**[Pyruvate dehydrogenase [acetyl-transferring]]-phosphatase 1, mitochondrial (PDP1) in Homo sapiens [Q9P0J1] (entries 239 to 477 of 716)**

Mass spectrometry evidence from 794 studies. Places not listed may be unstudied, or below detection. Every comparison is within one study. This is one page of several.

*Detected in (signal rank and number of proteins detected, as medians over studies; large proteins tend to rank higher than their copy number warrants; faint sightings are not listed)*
  leukemic stem/progenitor cells: no. 3000 of 7800 (1 study)
  sperm: no. 2400 of 5000 (3 studies, 1900 to 2600)
  SK-N-SH cells (Homo sapiens with Japanese encephalitis virus): no. 1900 of 3200 (1 study)
  HSB-2 cells: no. 2000 of 3300 (1 study)
  lentoid bodies: no. 3200 of 8700 (1 study)
  1BR3-hTERT cells: no. 2900 of 7400 (1 study)
  bronchial epithelial cells: no. 2300 of 4600 (2 studies)
  colon: no. 2400 of 4800 (3 studies, 1600 to 2900)
  medulloblastoma: no. 3000 of 7700 (2 studies, 2300 to 3700)
  CD34+ hematopoietic stem/progenitor cells: no. 2900 of 7000 (1 study)
  acute myeloid leukemia cells: no. 2300 of 4300 (1 study)
  SK-N-SH cells: no. 2000 of 3300 (1 study)
  pheochromocytoma cells: no. 2100 of 3600 (1 study)
  prostate cancer cells: no. 3200 of 8400 (2 studies, 1500 to 4800)
  UPMM3 cells: no. 2000 of 3200 (1 study)
  cardiac endothelial cells: no. 3200 of 8400 (1 study)
  dentate gyrus: no. 2400 of 4900 (1 study)
  HaCaT cells: no. 2600 of 5800 (5 studies, 1100 to 3900)
  endometrium: no. 2200 of 4000 (1 study)
  SK-HEP-1 cells: no. 2100 of 3600 (1 study)
  adipose tissue mast cells: no. 1900 of 3000 (1 study)
  dorsolateral prefrontal cortex: no. 1900 of 2800 (1 study)
  SK-N-SH cells (Homo sapiens with Severe acute respiratory syndrome coronavirus 2): no. 2400 of 4600 (1 study)
  anterior lens capsule: no. 2600 of 5500 (1 study)
  perirhinal cortex: no. 2500 of 4900 (1 study)
  kidney tubular epithelial cells: no. 3400 of 9200 (1 study)
  lung: no. 3000 of 7300 (4 studies, 1700 to 3400)
  monocytes (Homo sapiens with Zika virus): no. 1900 of 2800 (1 study)
  HCT-15 cells: no. 2700 of 5900 (2 studies, 2100 to 3300)
  OV231 cells: no. 3000 of 7200 (1 study)
  N/TERT keratinocytes: no. 2400 of 4700 (1 study)
  KM12C cells: no. 2900 of 6800 (1 study)
  vertebra bone marrow: no. 2600 of 5400 (1 study)
  entorhinal cortex: no. 2500 of 4800 (1 study)
  SK-N-SH cells (Homo sapiens with West Nile virus): no. 2000 of 3200 (1 study)
  lung microvascular endothelial cells: no. 2400 of 4600 (1 study)
  SW1463 cells: no. 3300 of 8600 (1 study)
  WaGa cells (Homo sapiens with Merkel cell polyomavirus): no. 2300 of 4200 (1 study)
  SK-OV-3 cells: no. 1900 of 2900 (1 study)
  pancreatic stroma: no. 2600 of 5300 (1 study)
  DAOY cells: no. 2800 of 5900 (2 studies, 2700 to 2800)
  skin fibroblasts: no. 2800 of 5900 (2 studies, 1600 to 3900)
  THP-1 macrophages (Homo sapiens with Vaccinia virus): no. 3000 of 7200 (1 study)
  HaCaT cells (Homo sapiens with Human alphaherpesvirus 1): no. 2700 of 5800 (1 study)
  thyroid gland: no. 2300 of 4100 (2 studies, 2100 to 2500)
  skeletal muscle myotubes: no. 2100 of 3300 (1 study)
  meibomian gland carcinoma cells: no. 2200 of 3800 (1 study)
  colorectal tumor: no. 3200 of 8000 (2 studies, 3000 to 3400)
  AML blasts: no. 2700 of 5800 (2 studies, 2300 to 3200)
  SUM159PT cells: no. 2900 of 6200 (2 studies, 2400 to 3300)
  SiHa cells (Homo sapiens with Human papillomavirus type 16): no. 2300 of 3900 (1 study)
  DLD-1 cells: no. 2500 of 4600 (7 studies, 1300 to 3600)
  Calu-3 cells (Homo sapiens with Severe acute respiratory syndrome coronavirus 2): no. 3100 of 7400 (3 studies, 2700 to 3500)
  hippocampus: no. 2600 of 5000 (2 studies, 2500 to 2600)
  aortic endothelial cells: no. 2900 of 6100 (2 studies, 2000 to 3700)
  IMR-90 cells: no. 3200 of 7500 (1 study)
  white matter: no. 3000 of 6900 (1 study)
  coronary artery endothelial cells: no. 2500 of 4700 (3 studies, 1200 to 3200)
  pancreatic islets: no. 3000 of 6900 (1 study)
  OMM2.3 cells: no. 2100 of 3300 (1 study)
  451Lu cells: no. 2300 of 4000 (1 study)
  monocytes: no. 2100 of 3400 (2 studies, 1700 to 2500)
  keratinocytes: no. 2400 of 4100 (6 studies, 2100 to 2700)
  cultured breast cell line: no. 3100 of 6900 (1 study)
  HLE-B3 cells: no. 2500 of 4600 (1 study)
  iPSC-derived myoblasts: no. 2800 of 5700 (1 study)
  HFF-1 cells: no. 3200 of 7200 (2 studies, 2300 to 4000)
  Calu-3 cells: no. 3200 of 7400 (2 studies, 3000 to 3400)
  trophectoderm stem cells: no. 2000 of 3000 (1 study)
  liver: no. 2700 of 5300 (4 studies, 2000 to 4900)
  foreskin fibroblasts: no. 3200 of 7200 (1 study)
  induced regulatory T cells: no. 2200 of 3500 (1 study)
  pancreatic tumor epithelium: no. 2100 of 3200 (1 study)
  ALL-SIL cells: no. 2200 of 3300 (1 study)
  limbal epithelial stem cells: no. 2400 of 4100 (1 study)
  OCI-AML3 cells: no. 2700 of 5200 (2 studies, 2500 to 3000)
  iPSC-derived midbrain dopaminergic neurons: no. 3100 of 6800 (2 studies, 2700 to 3500)
  cortical organoids: no. 2600 of 4900 (4 studies, 2200 to 3100)
  P12-ICHIKAWA cells: no. 2200 of 3300 (1 study)
  HFFF-TERT fibroblasts (Homo sapiens with Human betaherpesvirus 5): no. 3200 of 7000 (2 studies, 2900 to 3400)
  frontal cortex: no. 2800 of 5500 (2 studies, 1900 to 3700)
  MCF10A cells: no. 3200 of 7200 (5 studies, 2200 to 3900)
  H226 cells: no. 2100 of 3100 (1 study)
  cerebellum: no. 2300 of 3800 (1 study)
  QBI-293 cells: no. 3200 of 7000 (1 study)
  colorectal cancer organoids: no. 3000 of 6300 (2 studies, 2400 to 3600)
  thymus: no. 2100 of 3100 (1 study)
  thoracic aorta: no. 3100 of 6800 (1 study)
  HFFF-TERT fibroblasts: no. 3200 of 6900 (2 studies, 3000 to 3300)
  melanoma: no. 3300 of 7300 (3 studies, 2500 to 3300)
  pancreatic tumor: no. 3500 of 8200 (2 studies, 2700 to 4200)
  bronchoalveolar lavage fluid: no. 2600 of 4600 (1 study)
  HFFF-TERT fibroblasts (Homo sapiens with Vaccinia virus): no. 3200 of 6900 (2 studies, 3000 to 3400)
  iPSC-derived cardiomyocytes: no. 3000 of 6200 (5 studies, 1900 to 3700)
  hESC-derived organoids: no. 3200 of 7200 (1 study)
  choroid plexus organoids: no. 3100 of 6300 (1 study)
  neuroepithelial stem cells: no. 2200 of 3200 (1 study)
  giant cell tumor of bone cells: no. 3200 of 7000 (1 study)
  HFFF-TERT fibroblasts (Homo sapiens with human cytomegalovirus): no. 3300 of 7300 (1 study)
  embryonic stem cells: no. 3200 of 7100 (6 studies, 1800 to 4200)
  RPE1 cells: no. 2800 of 5100 (2 studies, 2700 to 2800)
  Merkel cell carcinoma xenograft tumor (Homo sapiens with Mus musculus): no. 4000 of 11000 (1 study)
  CD4+ T cells: no. 3400 of 7700 (2 studies, 3200 to 3600)
  breast tumor: no. 2600 of 4600 (3 studies, 2500 to 2900)
  articular chondrocytes: no. 3300 of 7200 (1 study)
  LP-1 cells: no. 3500 of 8100 (1 study)
  SKOV3-IP1 cells: no. 3100 of 6300 (1 study)
  colon mucosa: no. 2600 of 4600 (2 studies, 2400 to 2800)
  Ewing sarcoma xenograft tumors (Homo sapiens with Mus musculus): no. 2900 of 5600 (1 study)
  skin: no. 2700 of 4700 (4 studies, 2100 to 3300)
  LOUCY cells: no. 2300 of 3600 (1 study)
  induced pluripotent stem cells: no. 3400 of 7700 (11 studies, middle half 2800 to 4100)
  BE(2)-C cells: no. 3400 of 7400 (1 study)
  A375R cells: no. 2900 of 5600 (1 study)
  HMEC-1 cells: no. 2300 of 3300 (1 study)
  differentiated neurons: no. 2200 of 3200 (1 study)
  neurons: no. 3000 of 5800 (1 study)
  T-ALL cells: no. 3400 of 7500 (1 study)
  NCI-H929 cells: no. 3600 of 8500 (1 study)
  A-498 cells: no. 2900 of 5300 (2 studies, 2200 to 3600)
  CA1 region of hippocampus: no. 2900 of 5300 (1 study)
  subcutaneous adipose tissue: no. 2700 of 4800 (2 studies, 1700 to 3700)
  ABC-1 cells: no. 2300 of 3300 (1 study)
  breast: no. 3400 of 7300 (1 study)
  HEK293T cells: no. 3100 of 6300 (16 studies, middle half 2800 to 4700)
  bone marrow mesenchymal stem cells: no. 3300 of 7100 (1 study)
  HCCLM3 cells: no. 3100 of 5800 (1 study)
  KARPAS-45 cells: no. 2300 of 3400 (1 study)
  OCI-AML2 cells: no. 2900 of 5200 (2 studies, 2500 to 3300)
  tumor pericytes: no. 3000 of 5600 (1 study)
  KBM-7 cells: no. 3500 of 7500 (1 study)
  mesenchymal stem cells: no. 3400 of 7200 (2 studies, 2600 to 4200)
  tumor: no. 3200 of 6200 (1 study)
  exocrine pancreas: no. 3100 of 5800 (2 studies, 2900 to 3300)
  SH-SY5Y cells: no. 3600 of 8000 (10 studies, middle half 2900 to 4000)
  GSC456 glioblastoma stem cells: no. 3400 of 7000 (1 study)
  kidney endothelial cells: no. 3700 of 8500 (1 study)
  aortic valve: no. 2500 of 3800 (1 study)
  osteoblasts: no. 3400 of 7100 (1 study)
  neural progenitor cells: no. 3300 of 6700 (2 studies)
  pancreatic duct-like organoids: no. 2900 of 5200 (2 studies, 2300 to 3500)
  pancreatic stellate cells: no. 2600 of 4200 (1 study)
  cardiac fibroblasts: no. 2600 of 3900 (1 study)
  lung endothelial cells: no. 3800 of 8500 (1 study)
  luminal progenitor cells: no. 3100 of 5800 (1 study)
  mobilized peripheral blood CD34+ cells: no. 3700 of 8300 (1 study)
  LM2 cells: no. 3400 of 7100 (1 study)
  stem cell-derived islets: no. 2800 of 4700 (1 study)
  liver metastasis: no. 3400 of 7000 (1 study)
  MV4-11 cells: no. 3400 of 7000 (4 studies, 2800 to 3600)
  temporal cortex: no. 3000 of 5300 (1 study)
  MOLM-13 cells: no. 3600 of 7600 (2 studies, 3200 to 4000)
  iPSC-derived midbrain progenitor cells: no. 3400 of 6700 (1 study)
  intestinal organoid monolayers (Homo sapiens with microbial community): no. 3300 of 6300 (1 study)
  brain endothelial cells: no. 3800 of 8500 (1 study)
  KM12 cells: no. 3100 of 5500 (2 studies, 2100 to 4000)
  esophagus: no. 3200 of 5900 (2 studies, 3000 to 3400)
  double-positive cells: no. 3200 of 5800 (1 study)
  gastric cancer cell lines: no. 3600 of 7500 (1 study)
  tonsil: no. 3000 of 5000 (1 study)
  MCF7 cells: no. 3700 of 7800 (8 studies, middle half 2900 to 4400)
  Caco-2 cells: no. 3500 of 6800 (3 studies, 3400 to 4100)
  T47D cells: no. 3200 of 5800 (2 studies, 1700 to 4700)
  iPSC-derived neuronal cells: no. 3700 of 7600 (1 study)
  enteroids: no. 3400 of 6300 (1 study)
  skin-derived mast cells: no. 2700 of 4100 (1 study)
  HEK293T cells (Homo sapiens with Severe acute respiratory syndrome coronavirus 2): no. 3100 of 5200 (1 study)
  lung adenocarcinoma cells: no. 3600 of 7100 (2 studies, 1800 to 5500)
  SW620 cells: no. 3500 of 6800 (3 studies, 2300 to 3900)
  SK-N-BE(2) cells: no. 3500 of 6600 (2 studies, 2700 to 4200)
  A549 cells (Homo sapiens with Influenza A virus): no. 4000 of 8800 (2 studies, 3600 to 4500)
  KG-1a cells: no. 3300 of 6000 (1 study)
  AC16 cells: no. 3500 of 6500 (2 studies, 2800 to 4100)
  brain microvascular endothelial cells: no. 3200 of 5300 (3 studies, 3000 to 3700)
  KM12L4a cells: no. 3300 of 5600 (1 study)
  EOL-1 cells: no. 3300 of 5900 (1 study)
  KCNR cells: no. 4100 of 8700 (1 study)
  THP-1 macrophages: no. 3300 of 5500 (3 studies, 2200 to 3400)
  hCMEC/D3 cells: no. 3200 of 5500 (2 studies, 2200 to 4300)
  rectal cancer: no. 2800 of 4000 (1 study)
  143B cells: no. 3000 of 4500 (1 study)
  substantia nigra: no. 3200 of 5200 (1 study)
  T cells: no. 3200 of 5300 (2 studies, 3100 to 3300)
  iPSC-derived cardiac cells: no. 3600 of 6800 (1 study)
  MDA-MB-415 cells: no. 2800 of 4000 (1 study)
  pluripotent stem cell-derived neurons: no. 2800 of 4100 (1 study)
  osteosarcoma cells: no. 3700 of 7100 (1 study)
  LS174T cells: no. 3000 of 4700 (2 studies, 2200 to 3900)
  urinary bladder: no. 3000 of 4600 (1 study)
  MAST109 cells: no. 4200 of 8700 (1 study)
  MEG-01 cells: no. 3800 of 7300 (2 studies, 3200 to 4400)
  cholangiocytes: no. 3900 of 7500 (1 study)
  SCC13 cells: no. 3000 of 4400 (1 study)
  dermal fibroblasts: no. 3400 of 5800 (7 studies, 720 to 3700)
  LNCaP cells: no. 3700 of 6600 (3 studies, 2600 to 4500)
  skull bone marrow: no. 3000 of 4300 (1 study)
  Jurkat cells: no. 3800 of 7100 (10 studies, middle half 3700 to 3900)
  fibroblasts (Homo sapiens with human cytomegalovirus): no. 3700 of 6600 (1 study)
  Caco-2 cells (Homo sapiens with Severe acute respiratory syndrome coronavirus 2): no. 3300 of 5200 (3 studies, 3000 to 3500)
  blastocyst: no. 3400 of 5800 (1 study)
  BJ-5ta cells: no. 3700 of 6400 (1 study)
  lymphoma cell lines: no. 4400 of 9100 (1 study)
  SEM cells: no. 4100 of 8100 (1 study)
  MEL202 R625G-DEG cells: no. 4100 of 7900 (1 study)
  HMC3 cells: no. 4100 of 8100 (2 studies, 2900 to 5400)
  transplanted colon organoids: no. 3800 of 6700 (1 study)
  U937 cells: no. 3800 of 6800 (2 studies)
  JJN-3 cells: no. 4200 of 8400 (1 study)
  MRC-5 cells (Homo sapiens with Simian adenovirus Y25 with Severe acute respiratory syndrome coronavirus 2): no. 3500 of 5900 (1 study)
  Huh7 cells: no. 3900 of 7300 (6 studies, 1000 to 5400)
  liver spheroids: no. 3600 of 5900 (1 study)
  THP-1 cells (Homo sapiens with Semliki Forest virus): no. 3200 of 4900 (1 study)
  renal proximal tubular epithelial cells: no. 4000 of 7500 (1 study)
  MOLT-4 cells: no. 3500 of 5600 (2 studies, 3400 to 3600)
  carotid atherosclerotic plaque: no. 3100 of 4400 (1 study)
  embryoid bodies: no. 4000 of 7200 (1 study)
  metastatic pancreatic ductal adenocarcinoma tumor: no. 3900 of 7000 (1 study)
  pluripotent stem cells: no. 3500 of 5600 (1 study)
  oral squamous cell carcinoma: no. 3200 of 4600 (1 study)
  U1 cells (Homo sapiens with Human immunodeficiency virus 1): no. 3800 of 6400 (1 study)
  HL-60 cells: no. 3600 of 5700 (1 study)
  HEK293 cells: no. 4000 of 7200 (16 studies, middle half 3100 to 4800)
  renal proximal tubular epithelial cells (Homo sapiens with BK polyomavirus): no. 4100 of 7500 (1 study)
  MRC-5 cells: no. 3600 of 5900 (1 study)
  Mast97 cells: no. 4400 of 8700 (1 study)
  VCaP cells: no. 4000 of 7100 (1 study)
  intestinal epithelial cell monolayers: no. 3500 of 5500 (1 study)
  MM.1S cells: no. 4000 of 7100 (2 studies, 3100 to 4900)
  CaOV3 cells: no. 3400 of 5000 (1 study)
  microglia: no. 4100 of 7200 (1 study)
  TEX cells: no. 4000 of 6800 (1 study)
  jejunal enterocytes: no. 3800 of 6200 (1 study)
  CD4+ CAR-T cells: no. 3500 of 5100 (1 study)
  GP2d cells: no. 3800 of 6200 (1 study)
  liver sinusoidal endothelial cells: no. 4100 of 6800 (1 study)
  hepatic stellate cells: no. 3900 of 6400 (1 study)
  NCI-H1568 cells: no. 4200 of 7200 (1 study)
  22Rv1 cells: no. 3600 of 5200 (3 studies, 2700 to 4000)
  CD8+ CAR-T cells: no. 4000 of 6400 (1 study)